**Lipids of kidney from a lean db/m control mouse, positive-ion LC-MS**

Kidney tissue from a db/m mouse, the non-diabetic heterozygous control for the leptin receptor-deficient db/db model, was profiled by reversed-phase LC-MS in positive ion mode. This mode favours choline-containing lipids, sphingomyelins and neutral lipids such as triacylglycerols and diacylglycerols.

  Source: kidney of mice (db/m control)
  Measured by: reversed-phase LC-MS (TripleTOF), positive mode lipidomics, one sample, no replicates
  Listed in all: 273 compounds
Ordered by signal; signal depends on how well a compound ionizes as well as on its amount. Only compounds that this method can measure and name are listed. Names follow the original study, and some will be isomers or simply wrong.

| rank | compound |
| --- | --- |
| 1 | SM 34:1 |
| 2 | PC 36:4 |
| 3 | PC 32:0 |
| 4 | PE 38:4 |
| 5 | SM 42:1 |
| 6 | PC 38:4 |
| 7 | PC 36:2 |
| 8 | SM 42:2 |
| 9 | PC 38:5 |
| 10 | LPC 16:0 |
| 11 | SM 34:2 |
| 12 | LPC 18:0 |
| 13 | PE 36:3 |
| 14 | PC 35:6 or PE 38:6 |
| 15 | PC 38:7 |
| 16 | PE 36:4 |
| 17 | TG 52:3 |
| 18 | PE 40:6 |
| 19 | TG 50:2 |
| 20 | TG 52:2 |
| 21 | TG 50:1 |
| 22 | SM 40:1 |
| 23 | PS 36:1 |
| 24 | PE 38:5 |
| 25 | PE 34:2 |
| 26 | PC 40:7 |
| 27 | PE 40:7 |
| 28 | PE P-40:6 |
| 29 | PE P-34:1 |
| 30 | PE P-38:6 |
| 31 | LPE 18:0 |
| 32 | PE 36:5 |
| 33 | LPC 20:3 |
| 34 | PE P-36:4 |
| 35 | PC 38:3 |
| 36 | LPC 22:6 |
| 37 | PC 42:10 |
| 38 | PE 38:7 |
| 39 | PE P-38:4 |
| 40 | SM 41:1 |
| 41 | TG 48:1 |
| 42 | PC 33:2 |
| 43 | PE P-38:5 |
| 44 | PE 40:8 |
| 45 | SM 40:2 |
| 46 | SM 33:1 |
| 47 | PE 36:2 |
| 48 | PS 38:1 |
| 49 | PC 34:3 |
| 50 | LPC 18:1 |
| 51 | SM 38:1 |
| 52 | PC 36:6 |
| 53 | PC 32:2 |
| 54 | PS 38:4 |
| 55 | LPE 20:4 |
| 56 | LPE 22:6 |
| 57 | LPC P-18:0 |
| 58 | SM 41:2 |
| 59 | DG 38:6 |
| 60 | SM 34:0 |
| 61 | LPC 18:2 |
| 62 | LPC 20:4 |
| 63 | TG 48:0 |
| 64 | PC 37:6 |
| 65 | LPE 16:0 |
| 66 | TG 50:0 |
| 67 | PE 40:5 or PC 37:5 |
| 68 | PS 38:5 |
| 69 | PS 36:3 |
| 70 | PS 38:6 |
| 71 | PS 36:4 |
| 72 | PE P-36:5 |
| 73 | TG 56:7 |
| 74 | TG 56:8 |
| 75 | PE P-40:5 |
| 76 | LPE 18:1 |
| 77 | PC 40:9 |
| 78 | PC 31:0 |
| 79 | TG 60:12 |
| 80 | SM 32:1 |
| 81 | PC 40:4 |
| 82 | TG 46:1 |
| 83 | SM 43:1 |
| 84 | TG 46:0 |
| 85 | PC 42:11 |
| 86 | TG 56:6 |
| 87 | TG 53:7 |
| 88 | PC 34:4 |
| 89 | DG 36:2 |
| 90 | DG 34:2 |
| 91 | LPC 20:0 |
| 92 | TG 58:10 |
| 93 | DG 40:6 |
| 94 | SM 42:4 |
| 95 | SM 43:2 |
| 96 | PC 35:4 |
| 97 | LPE 18:2 |
| 98 | PE P-38:3 |
| 99 | TG 52:0 |
| 100 | PE 40:4 |
| 101 | SM 39:1 |
| 102 | TG 60:11 |
| 103 | DG 40:7 |
| 104 | TG 58:9 |
| 105 | TG 58:8 |
| 106 | PE 37:4 |
| 107 | PE P-34:2 |
| 108 | DG 32:0 |
| 109 | DG 36:4 |
| 110 | PC 37:4 |
| 111 | TG 56:5 |
| 112 | PC 38:8 |
| 113 | SM 40:0 |
| 114 | SM 44:1 |
| 115 | LPC 19:0 |
| 116 | LPC 20:5 |
| 117 | PS 34:2 |
| 118 | PC 39:6 |
| 119 | PC 37:2 |
| 120 | DG 36:1 |
| 121 | PC 35:2 |
| 122 | SM 44:2 |
| 123 | PE 34:3 |
| 124 | PE 42:2 |
| 125 | TG 49:1 |
| 126 | TG 49:2 |
| 127 | TG 62:14 |
| 128 | DG 38:5 |
| 129 | SM 41:0 |
| 130 | PC 42:6 |
| 131 | PC 39:4 |
| 132 | TG 58:11 |
| 133 | PE 42:7 |
| 134 | DG 36:3 |
| 135 | TG 58:7 |
| 136 | LPC 22:5 |
| 137 | TG 53:6 |
| 138 | TG 60:10 |
| 139 | PC 40:3 |
| 140 | PC 42:5 |
| 141 | PC 35:5 |
| 142 | LPE 20:5 |
| 143 | DG 34:0 |
| 144 | LPC 20:1 |
| 145 | TG 56:9 |
| 146 | TG 62:13 |
| 147 | DG 32:1 |
| 148 | PC 28:0 |
| 149 | PC 38:6 |
| 150 | LPC 16:1 |
| 151 | TG 60:13 |
| 152 | DG 44:12 |
| 153 | TG 58:6 |
| 154 | DG 38:3 |
| 155 | PE 32:0 |
| 156 | CE 22:6 |
| 157 | PC 36:5 |
| 158 | PC 38:9 |
| 159 | PC 37:1 |
| 160 | SM 38:2 |
| 161 | PC 42:8 |
| 162 | TG 55:6 |
| 163 | SM 37:1 |
| 164 | PE 39:6 |
| 165 | TG 60:9 |
| 166 | SM 35:2 |
| 167 | PE P-40:1 |
| 168 | PC 41:6 |
| 169 | LPC 20:2 |
| 170 | PE 21:3 |
| 171 | TG 55:4 |
| 172 | TG 58:12 |
| 173 | PC 42:7 |
| 174 | PC 40:8 |
| 175 | DG 38:7 |
| 176 | PC 35:0 |
| 177 | DG 40:8 |
| 178 | PC 36:3 |
| 179 | DG 34:3 |
| 180 | PE 38:2 |
| 181 | DG 38:2 |
| 182 | PS 42:7 |
| 183 | PC 42:4 |
| 184 | PC 34:5 |
| 185 | PE 32:1 |
| 186 | PE 42:3 |
| 187 | LPE 22:5 |
| 188 | PE 21:4 |
| 189 | PS 35:1 |
| 190 | PC 30:1 |
| 191 | CE 18:2 |
| 192 | DG 32:2 |
| 193 | SM 38:0 |
| 194 | PC 33:3 |
| 195 | MG 18:2 |
| 196 | DG 36:0 |
| 197 | DG 30:0 |
| 198 | PC 42:9 |
| 199 | CE 20:5 |
| 200 | PC 40:6 |
| 201 | TG 49:0 |
| 202 | DG 36:5 |
| 203 | TG 42:0 |
| 204 | CE 20:4 |
| 205 | PE 37:6 |
| 206 | LPE 16:1 |
| 207 | DG 42:10 |
| 208 | SM 39:2 |
| 209 | TG 56:11 |
| 210 | SM 32:2 |
| 211 | LPC P-20:0 |
| 212 | TG 53:0 |
| 213 | TG 57:7 |
| 214 | PE 32:2 |
| 215 | SM 43:0 |
| 216 | PE P-32:0 |
| 217 | TG 57:6 |
| 218 | PE 34:4 |
| 219 | PC 36:1 |
| 220 | TG 58:5 |
| 221 | SM 33:2 |
| 222 | TG 55:5 |
| 223 | TG 56:10 |
| 224 | TG 60:8 |
| 225 | MG 18:1 |
| 226 | LPC 15:0 |
| 227 | SM 32:0 |
| 228 | LPC 17:1 |
| 229 | PC 32:3 |
| 230 | LPC 14:0 |
| 231 | SM 44:0 |
| 232 | PC 34:2 |
| 233 | TG 55:7 |
| 234 | MG 16:0 |
| 235 | DG 42:6 |
| 236 | MG 18:0 |
| 237 | DG 38:1 |
| 238 | PC P-42:2 |
| 239 | PC 44:5 |
| 240 | TG 57:9 |
| 241 | LPE 20:0 |
| 242 | DG 40:4 |
| 243 | SM 39:0 |
| 244 | PC P-36:4 |
| 245 | TG 62:15 |
| 246 | LPE 20:1 |
| 247 | PE P-42:4 |
| 248 | PC 37:0 |
| 249 | LPC 22:1 |
| 250 | DG 42:9 |
| 251 | SM 31:1 |
| 252 | LPC 18:3 |
| 253 | PC 19:0 |
| 254 | CE 22:5 |
| 255 | PC 44:6 |
| 256 | PC 28:3 |
| 257 | TG 60:14 |
| 258 | DG 35:2 |
| 259 | DG 37:1 |
| 260 | PE 19:2 |
| 261 | CE 22:4 |
| 262 | LPC 21:0 |
| 263 | CE 18:1 |
| 264 | DG 42:3 |
| 265 | PC 17:0 |
| 266 | MG 20:2 |
| 267 | DG 35:3 |
| 268 | CE 18:0 |
| 269 | PC P-44:4 |
| 270 | CE 16:1 |
| 271 | DG 35:1 |
| 272 | LPE 17:1 |
| 273 | CE 18:3 |

Sphingomyelins (SM 34:1, SM 42:1, SM 42:2) and phosphatidylcholines such as PC 36:4 and PC 32:0 lead, with arachidonate-bearing PE 38:4 also prominent. Several triacylglycerols rank fairly high, which may partly reflect adipose or blood lipids in the whole organ.